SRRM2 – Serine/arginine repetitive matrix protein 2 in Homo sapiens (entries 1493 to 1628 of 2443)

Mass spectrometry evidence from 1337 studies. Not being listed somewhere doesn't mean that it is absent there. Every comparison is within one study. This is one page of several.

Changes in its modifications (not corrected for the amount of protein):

S1822 phosphorylation (Q9UQ35): human retinal pigment epithelial cells | okadaic acid vs untreated | 1.4× lower (n=3)
S1822 phosphorylation (Q9UQ35): human SW837 colorectal cancer cells | MRTX1257 (72 h) vs DMSO | 3.4× higher (n=4)
S1824 phosphorylation (Q9UQ35): human 59M ovarian cancer cells | CT45 siRNA vs control siRNA, carboplatin | 2× higher (n=4)
S1824 phosphorylation (Q9UQ35): human NCI-H358 lung cancer cells | MRTX1257 (24 h) vs DMSO | 1.6× higher (n=4)
S1824 phosphorylation (Q9UQ35): human HCT116 cells | Salmonella infection for 2 h vs 30 min | 1.7× higher (n=3)
S1824 phosphorylation (Q9UQ35): human MIA PaCa-2 pancreatic cancer cells | MRTX1257 (24 h) vs DMSO | 1.9× higher (n=4)
S1824 phosphorylation (Q9UQ35): human retinal pigment epithelial cells | okadaic acid vs untreated | 1.4× lower (n=3)
S1824 phosphorylation (Q9UQ35): human RPE1 epithelial cells | DYRK1B-SFB overexpression (doxycycline, 36 h) vs DYRK1B control line | 1.3× lower (n=2)
S1824 phosphorylation (Q9UQ35): human pluripotent stem cells differentiating into cerebral organoids | 8 days vs 0 min of differentiation | 1.5× lower (n=4)
S1824 phosphorylation (Q9UQ35): human SW-480 colorectal adenocarcinoma cells | LB-100 (4 µM, 12 h) vs untreated | 2.4× lower (n=4)
S1824 phosphorylation (Q9UQ35): human SW837 colorectal cancer cells | MRTX1257 (24 h) vs DMSO | 1.4× higher (n=4)
S1824 phosphorylation (Q9UQ35): human SW837 colorectal cancer cells | MRTX1257 (72 h) vs DMSO | 3.5× higher (n=4)
S1842 phosphorylation (Q9UQ35): human MM.1S multiple myeloma cells | z-VAD-FMK added to carfilzomib vs carfilzomib alone | 1.7× lower (n=3)
S1842 phosphorylation (Q9UQ35): human pluripotent stem cells differentiating into cerebral organoids | 1 day vs 0 min of differentiation | 1.3× lower (n=4)
S1842 phosphorylation (Q9UQ35): human SW837 colorectal cancer cells | MRTX1257 (24 h) vs DMSO | 2.2× higher (n=4)
S1842 and/or T1844 phosphorylation (Q9UQ35): human 59M ovarian cancer cells | CT45 siRNA vs control siRNA, untreated | 1.6× higher (n=4)
S1852 phosphorylation (Q9UQ35): differentiated human SGBS adipocytes at day 12 | 2 µM rosiglitazone vs solvent control | 9.3× lower (n=4)
S1854 phosphorylation (Q9UQ35): human PANC-1 pancreatic carcinoma cells | vvDD-IL2 vaccinia virus infection vs mock | 1.5× higher (n=4)
S1854 phosphorylation (Q9UQ35): differentiated human SGBS adipocytes at day 12 vs human SGBS preadipocytes | differentiated adipocytes (solvent) vs preadipocytes | 1.8× lower (n=4)
S1854 phosphorylation (Q9UQ35): human T24 bladder cancer cells | hypoxia and glucose deprivation vs normoxia and glucose-replete | 1.7× higher (n=3)
S1857 phosphorylation (Q9UQ35): human 59M ovarian cancer cells | CT45 siRNA vs control siRNA, carboplatin | 2.3× higher (n=4)
S1857 phosphorylation (Q9UQ35): human T24 bladder cancer cells | hypoxia and glucose deprivation vs normoxia and glucose-replete | 1.7× higher (n=3)
S1857 phosphorylation (Q9UQ35): human U251 glioblastoma cells | 10 µM ALGERNON (72 h) vs untreated | 1.6× lower (n=4)
S1864 phosphorylation (Q9UQ35): human 59M ovarian cancer cells | CT45 siRNA vs control siRNA, carboplatin | 3.3× higher (n=4)
S1864 phosphorylation (Q9UQ35): human MM.1S multiple myeloma cells | z-VAD-FMK added to carfilzomib vs carfilzomib alone | 3.5× lower (n=3)
S1864 phosphorylation (Q9UQ35): human PANC-1 pancreatic carcinoma cells | vvDD-IL2 vaccinia virus infection vs mock | 2× higher (n=4)
S1866 phosphorylation (Q9UQ35): human PANC-1 pancreatic carcinoma cells | vvDD-IL2 vaccinia virus infection vs mock | 1.8× higher (n=4)
S1866 phosphorylation (Q9UQ35): human pluripotent stem cells differentiating into cerebral organoids | 8 days vs 0 min of differentiation | 1.9× lower (n=4)
S1869 phosphorylation (Q9UQ35): human MIA PaCa-2 pancreatic cancer cells | MRTX1257 (24 h) vs DMSO | 1.8× higher (n=4)
S1869 phosphorylation (Q9UQ35): human SW837 colorectal cancer cells | MRTX1257 (24 h) vs DMSO | 1.3× higher (n=4)
S1876 phosphorylation (Q9UQ35): human 59M ovarian cancer cells | CT45 siRNA vs control siRNA, untreated | 2.9× higher (n=4)
S1876 phosphorylation (Q9UQ35): human 59M ovarian cancer cells | CT45 siRNA vs control siRNA, carboplatin | 2.4× higher (n=4)
S1876 phosphorylation (Q9UQ35): human PANC-1 pancreatic carcinoma cells | vvDD-IL2 vaccinia virus infection vs mock | 1.7× higher (n=4)
S1878 phosphorylation (Q9UQ35): human PANC-1 pancreatic carcinoma cells | vvDD-IL2 vaccinia virus infection vs mock | 1.4× higher (n=4)
S1888 phosphorylation (Q9UQ35): human 59M ovarian cancer cells | CT45 siRNA vs control siRNA, carboplatin | 1.9× higher (n=4)
S1890 phosphorylation (Q9UQ35): human 59M ovarian cancer cells | CT45 siRNA vs control siRNA, untreated | 1.8× higher (n=4)
S1890 phosphorylation (Q9UQ35): human 59M ovarian cancer cells | CT45 siRNA vs control siRNA, carboplatin | 1.9× higher (n=4)
S1890 phosphorylation (Q9UQ35): human NCI-H358 lung cancer cells | MRTX1257 (24 h) vs DMSO | 1.4× higher (n=4)
S1890 phosphorylation (Q9UQ35): human HaCaT cells | 10% serum (10 min) vs untreated | 10× lower (n=4)
S1890 phosphorylation (Q9UQ35): human foreskin fibroblast HFF-1 cells | monkeypox virus infection (12 h) vs mock | 7.1× higher (n=5)
S1890 phosphorylation (Q9UQ35): human retinal pigment epithelial cells | okadaic acid vs untreated | 1.3× lower (n=3)
S1890 phosphorylation (Q9UQ35): human SW837 colorectal cancer cells | MRTX1257 (72 h) vs DMSO | 1.3× higher (n=4)
S1893 phosphorylation (Q9UQ35): human 59M ovarian cancer cells | CT45 siRNA vs control siRNA, untreated | 1.8× higher (n=4)
S1893 phosphorylation (Q9UQ35): human 59M ovarian cancer cells | CT45 siRNA vs control siRNA, carboplatin | 1.9× higher (n=4)
S1893 phosphorylation (Q9UQ35): human HaCaT cells | 10% serum (10 min) vs untreated | 20× lower (n=4)
S1893 phosphorylation (Q9UQ35): human MM.1S multiple myeloma cells | z-VAD-FMK added to carfilzomib vs carfilzomib alone | 5.1× lower (n=3)
S1893 phosphorylation (Q9UQ35): human retinal pigment epithelial cells | USP7 inhibitor (4 h) vs untreated | 1.6× lower (n=2)
S1893 phosphorylation (Q9UQ35): human retinal pigment epithelial cells | okadaic acid vs untreated | 1.5× lower (n=3)
S1893 phosphorylation (Q9UQ35): human pluripotent stem cells differentiating into cerebral organoids | 4 days vs 0 min of differentiation | 1.4× lower (n=4)
S1893 phosphorylation (Q9UQ35): human pluripotent stem cells differentiating into cerebral organoids | 8 days vs 0 min of differentiation | 1.4× lower (n=4)
S1896 phosphorylation (Q9UQ35): human NCI-H358 lung cancer cells | MRTX1257 (24 h) vs DMSO | 1.4× higher (n=4)
S1900 and/or S1905 phosphorylation (Q9UQ35): human PANC-1 pancreatic carcinoma cells | vvDD-IL2 vaccinia virus infection vs mock | 2× higher (n=4)
S1900 and/or S1905 phosphorylation (Q9UQ35): human retinal pigment epithelial cells | okadaic acid vs untreated | 1.4× lower (n=3)
S1902 phosphorylation (Q9UQ35): human 59M ovarian cancer cells | CT45 siRNA vs control siRNA, carboplatin | 4.5× lower (n=4)
S1902 phosphorylation (Q9UQ35): human Jurkat T cells | activation for 6 h vs unstimulated | 2.4× lower (n=3)
S1902 phosphorylation (Q9UQ35): human PANC-1 pancreatic carcinoma cells | vvDD-IL2 vaccinia virus infection vs mock | 1.6× higher (n=4)
S1905 phosphorylation (Q9UQ35): human 59M ovarian cancer cells | CT45 siRNA vs control siRNA, carboplatin | 4.5× lower (n=4)
S1905 phosphorylation (Q9UQ35): human RPE-1 retinal pigment epithelial cells | DYRK1A(WT)-SFB overexpression vs parental | 1.5× higher (n=4)
S1905 phosphorylation (Q9UQ35): human RPE-1 retinal pigment epithelial cells | kinase-dead DYRK1A(K188R)-SFB vs wild-type DYRK1A-SFB overexpression | 1.8× lower (n=4)
S1911 phosphorylation (Q9UQ35): human 59M ovarian cancer cells | CT45 siRNA vs control siRNA, untreated | 2.5× higher (n=4)
S1911 and/or S1919 phosphorylation (Q9UQ35): human retinal pigment epithelial cells | okadaic acid vs untreated | 1.5× lower (n=3)
S1913 phosphorylation (Q9UQ35): human retinal pigment epithelial cells | okadaic acid vs untreated | 1.5× lower (n=3)
S1916 phosphorylation (Q9UQ35): human retinal pigment epithelial cells | okadaic acid vs untreated | 1.5× lower (n=3)
S1916 phosphorylation (Q9UQ35): human skin-derived mast cells cultured from skin | SCF (30 min) vs untreated | 1.5× lower (n=3)
S1916 phosphorylation (Q9UQ35): human skin-derived mast cells cultured from foreskin tissue | SCF (30 min) vs untreated | 1.5× lower (n=3)
S1919 phosphorylation (Q9UQ35): human NCI-H358 lung cancer cells | MRTX1257 (24 h) vs DMSO | 1.3× higher (n=4)
S1923 phosphorylation (Q9UQ35): human PANC-1 pancreatic carcinoma cells | vvDD-IL2 vaccinia virus infection vs mock | 1.4× higher (n=4)
S1923 phosphorylation (Q9UQ35): differentiated human SGBS adipocytes at day 12 | 2 µM rosiglitazone vs solvent control | 3.4× lower (n=4)
S1923 phosphorylation (Q9UQ35): differentiated human SGBS adipocytes at day 12 vs human SGBS preadipocytes | differentiated adipocytes (solvent) vs preadipocytes | 2.4× higher (n=4)
S1923 phosphorylation (Q9UQ35): human skin-derived mast cells cultured from skin | SCF (8 min) vs untreated | 2.5× lower (n=3)
S1923 phosphorylation (Q9UQ35): human skin-derived mast cells cultured from skin | SCF (30 min) vs untreated | 2.4× lower (n=3)
S1923 phosphorylation (Q9UQ35): human skin-derived mast cells cultured from foreskin tissue | SCF (8 min) vs untreated | 2.5× lower (n=3)
S1923 phosphorylation (Q9UQ35): human skin-derived mast cells cultured from foreskin tissue | SCF (30 min) vs untreated | 2.4× lower (n=3)
S1923 and/or S1925 phosphorylation (Q9UQ35): human MM.1S multiple myeloma cells | z-VAD-FMK added to carfilzomib vs carfilzomib alone | 1.6× lower (n=3)
S1925 phosphorylation (Q9UQ35): human PANC-1 pancreatic carcinoma cells | vvDD-IL2 vaccinia virus infection vs mock | 1.4× higher (n=4)
S1925 phosphorylation (Q9UQ35): human pluripotent stem cells differentiating into cerebral organoids | 8 days vs 0 min of differentiation | 1.5× lower (n=4)
S1925 phosphorylation (Q9UQ35): human SW837 colorectal cancer cells | MRTX1257 (24 h) vs DMSO | 1.6× higher (n=4)
S1925 phosphorylation (Q9UQ35): human SW837 colorectal cancer cells | MRTX1257 (72 h) vs DMSO | 3.7× higher (n=4)
S1935 phosphorylation (Q9UQ35): human Jurkat T cells | activation for 15 min vs unstimulated | 1.9× higher (n=3)
S1935 phosphorylation (Q9UQ35): human Jurkat T cells | activation for 18 h vs unstimulated | 2× higher (n=3)
S1937 phosphorylation (Q9UQ35): human SW837 colorectal cancer cells | MRTX1257 (24 h) vs DMSO | 1.6× higher (n=4)
S1970 phosphorylation (Q9UQ35): human Jurkat T cells | activation for 6 h vs unstimulated | 1.8× higher (n=3)
S1972 phosphorylation (Q9UQ35): human retinal pigment epithelial cells | okadaic acid vs untreated | 1.5× lower (n=3)
S1972 phosphorylation (Q9UQ35): human skin-derived mast cells cultured from skin | SCF (8 min) vs untreated | 1.6× lower (n=3)
S1972 phosphorylation (Q9UQ35): human skin-derived mast cells cultured from foreskin tissue | SCF (8 min) vs untreated | 1.6× lower (n=3)
S1972 phosphorylation (Q9UQ35): human pluripotent stem cells differentiating into cerebral organoids | 4 days vs 0 min of differentiation | 1.3× lower (n=4)
S1972 phosphorylation (Q9UQ35): human pluripotent stem cells differentiating into cerebral organoids | 8 days vs 0 min of differentiation | 1.5× lower (n=4)
S1972 phosphorylation (Q9UQ35): human SW837 colorectal cancer cells | MRTX1257 (72 h) vs DMSO | 1.3× higher (n=4)
S1972 and/or S1975 phosphorylation (Q9UQ35): human 59M ovarian cancer cells | CT45 siRNA vs control siRNA, untreated | 1.5× higher (n=4)
S1972 and/or S1975 phosphorylation (Q9UQ35): human 59M ovarian cancer cells | CT45 siRNA vs control siRNA, carboplatin | 1.9× higher (n=4)
S1975 phosphorylation (Q9UQ35): human HCT116 cells | Salmonella infection (30 min) vs uninfected | 2.1× higher (n=3)
S1975 phosphorylation (Q9UQ35): human HCT116 cells | Salmonella infection for 2 h vs 30 min | 1.8× lower (n=3)
S1975 phosphorylation (Q9UQ35): human Jurkat T cells | activation for 6 h vs unstimulated | 1.8× higher (n=3)
S1975 phosphorylation (Q9UQ35): human MM.1S multiple myeloma cells | z-VAD-FMK added to carfilzomib vs carfilzomib alone | 3.9× lower (n=3)
S1975 phosphorylation (Q9UQ35): human PANC-1 pancreatic carcinoma cells | vvDD-IL2 vaccinia virus infection vs mock | 1.5× higher (n=4)
S1975 phosphorylation (Q9UQ35): human skin-derived mast cells cultured from skin | SCF (8 min) vs untreated | 2.8× lower (n=3)
S1975 phosphorylation (Q9UQ35): human skin-derived mast cells cultured from foreskin tissue | SCF (8 min) vs untreated | 2.8× lower (n=3)
S1975 phosphorylation (Q9UQ35): human pluripotent stem cells differentiating into cerebral organoids | 8 days vs 0 min of differentiation | 1.7× lower (n=4)
S1982 phosphorylation (Q9UQ35): human 59M ovarian cancer cells | CT45 siRNA vs control siRNA, untreated | 3.4× higher (n=4)
S1982 phosphorylation (Q9UQ35): human MIA PaCa-2 cells | 10% serum (10 min) vs untreated | 18× lower (n=4)
S1984 phosphorylation (Q9UQ35): human 59M ovarian cancer cells | CT45 siRNA vs control siRNA, untreated | 1.7× higher (n=4)
S1984 phosphorylation (Q9UQ35): human 59M ovarian cancer cells | CT45 siRNA vs control siRNA, carboplatin | 1.9× higher (n=4)
S1984 phosphorylation (Q9UQ35): human liver cancer cells | PIM3 overexpression vs control | 3.5× lower (n=3)
S1984 phosphorylation (Q9UQ35): human MIA PaCa-2 pancreatic cancer cells | MRTX1257 (24 h) vs DMSO | 1.4× higher (n=4)
S1984 phosphorylation (Q9UQ35): human retinal pigment epithelial cells | okadaic acid vs untreated | 1.4× lower (n=3)
S1984 phosphorylation (Q9UQ35): human pluripotent stem cells differentiating into cerebral organoids | 8 days vs 0 min of differentiation | 1.5× lower (n=4)
S1987 phosphorylation (Q9UQ35): human 59M ovarian cancer cells | CT45 siRNA vs control siRNA, untreated | 1.7× higher (n=4)
S1987 phosphorylation (Q9UQ35): human 59M ovarian cancer cells | CT45 siRNA vs control siRNA, carboplatin | 1.8× higher (n=4)
S1987 phosphorylation (Q9UQ35): human NCI-H358 lung cancer cells | MRTX1257 (24 h) vs DMSO | 1.4× higher (n=4)
S1987 phosphorylation (Q9UQ35): human MIA PaCa-2 pancreatic cancer cells | MRTX1257 (24 h) vs DMSO | 1.3× higher (n=4)
S1987 phosphorylation (Q9UQ35): human MM.1S multiple myeloma cells | z-VAD-FMK added to carfilzomib vs carfilzomib alone | 3.9× lower (n=3)
S1987 phosphorylation (Q9UQ35): human PANC-1 pancreatic carcinoma cells | vvDD-IL2 vaccinia virus infection vs mock | 1.4× higher (n=4)
S1987 phosphorylation (Q9UQ35): human pluripotent stem cells differentiating into cerebral organoids | 4 days vs 0 min of differentiation | 1.3× lower (n=4)
S1987 phosphorylation (Q9UQ35): human pluripotent stem cells differentiating into cerebral organoids | 8 days vs 0 min of differentiation | 1.5× lower (n=4)
S1994 phosphorylation (Q9UQ35): human MIA PaCa-2 cells | 10% serum (10 min) vs untreated | 32× lower (n=4)
S200 phosphorylation (Q9UQ35): human pluripotent stem cells differentiating into cerebral organoids | 1 day vs 0 min of differentiation | 1.8× lower (n=4)
S2018 phosphorylation (Q9UQ35): human 59M ovarian cancer cells | CT45 siRNA vs control siRNA, carboplatin | 3.1× higher (n=4)
S2018 phosphorylation (Q9UQ35): human MIA PaCa-2 cells | 10% serum (10 min) vs untreated | 3.1× lower (n=4)
S2018 phosphorylation (Q9UQ35): differentiated human SGBS adipocytes at day 12 | 2 µM rosiglitazone vs solvent control | 2.7× lower (n=4)
S2020 phosphorylation (Q9UQ35): human Jurkat T cells | activation for 18 h vs unstimulated | 1.7× lower (n=3)
S2020 phosphorylation (Q9UQ35): human SW837 colorectal cancer cells | MRTX1257 (72 h) vs DMSO | 2.8× higher (n=4)
S2020 and/or T2022 phosphorylation (Q9UQ35): human 59M ovarian cancer cells | CT45 siRNA vs control siRNA, carboplatin | 3.9× higher (n=4)
S2020 and/or T2022 phosphorylation (Q9UQ35): human OVCAR5 ovarian cancer cells | cisplatin for 24 h vs untreated, V5 control cells | 2.8× higher (n=4)
S2020 and/or T2022 phosphorylation (Q9UQ35): differentiated human SGBS adipocytes at day 12 vs human SGBS preadipocytes | differentiated adipocytes (solvent) vs preadipocytes | 1.7× lower (n=4)
S2020 and/or T2022 phosphorylation (Q9UQ35): human SW-480 colorectal adenocarcinoma cells | LB-100 (4 µM, 12 h) vs untreated | 1.6× lower (n=4)
S2030 phosphorylation (Q9UQ35): human 59M ovarian cancer cells | CT45 siRNA vs control siRNA, untreated | 3.6× higher (n=4)
S2030 phosphorylation (Q9UQ35): differentiated human SGBS adipocytes at day 12 | 2 µM rosiglitazone vs solvent control | 2.3× lower (n=4)
S2032 phosphorylation (Q9UQ35): human PANC-1 pancreatic carcinoma cells | vvDD-IL2 vaccinia virus infection vs mock | 1.6× higher (n=4)
S2032 phosphorylation (Q9UQ35): human pluripotent stem cells differentiating into cerebral organoids | 8 days vs 0 min of differentiation | 1.6× lower (n=4)
S2032 phosphorylation (Q9UQ35): human SW-480 colorectal adenocarcinoma cells | LB-100 (4 µM, 12 h) vs untreated | 1.5× lower (n=4)
S2032 phosphorylation (Q9UQ35): human SW837 colorectal cancer cells | MRTX1257 (24 h) vs DMSO | 1.8× higher (n=4)
S2032 and/or T2034 phosphorylation (Q9UQ35): human 59M ovarian cancer cells | carboplatin vs untreated, control siRNA | 6.4× lower (n=4)
S2032 and/or T2034 phosphorylation (Q9UQ35): human OVCAR5 ovarian cancer cells | cisplatin for 24 h vs untreated, V5 control cells | 2.5× higher (n=4)
S2032 and/or T2034 phosphorylation (Q9UQ35): human OVCAR5 ovarian cancer cells | cisplatin for 24 h vs untreated, V5-CT45 cells | 2.9× higher (n=4)
S2032 and/or T2034 phosphorylation (Q9UQ35): differentiated human SGBS adipocytes at day 12 vs human SGBS preadipocytes | differentiated adipocytes (solvent) vs preadipocytes | 1.6× lower (n=4)
S204 phosphorylation (Q9UQ35): human pluripotent stem cells differentiating into cerebral organoids | 1 day vs 0 min of differentiation | 1.3× lower (n=4)